# Polyamine oxidase (PAOX), Sus scrofa

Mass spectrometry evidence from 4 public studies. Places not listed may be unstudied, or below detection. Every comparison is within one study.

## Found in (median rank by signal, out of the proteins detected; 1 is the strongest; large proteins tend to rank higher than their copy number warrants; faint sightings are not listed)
pancreas: #3100 of 6000 (1 study)
cerebral cortex: #2900 of 4600 (1 study)
anterior pituitary cells: #4200 of 6400 (1 study)
lung: #4200 of 6100 (1 study)